## Chlorocebus sabaeus A0A0D9RKP7 PPR_long domain-containing protein

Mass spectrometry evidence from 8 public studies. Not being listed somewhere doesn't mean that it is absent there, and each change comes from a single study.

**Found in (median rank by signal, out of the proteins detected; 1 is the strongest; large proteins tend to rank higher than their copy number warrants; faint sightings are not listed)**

- Vero E6 cells  rank 94 of 5100 (2 studies, 33 to 160)
- Vero E6 cells (Chlorocebus sabaeus with Severe acute respiratory syndrome coronavirus 2)  rank 83 of 2900 (6 studies, 39 to 130)
- COS-7 cells  rank 270 of 7900 (1 study)

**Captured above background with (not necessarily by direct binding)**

- GFP-Rac1 Q61L pull-down vs GFP alone [anti-GFP pull-downs from transfected COS7 cells]: 40-fold (n=3)
- GFP-Rac1 P29S/Q61L pull-down vs GFP alone [anti-GFP pull-downs from transfected COS7 cells]: 42-fold (n=3)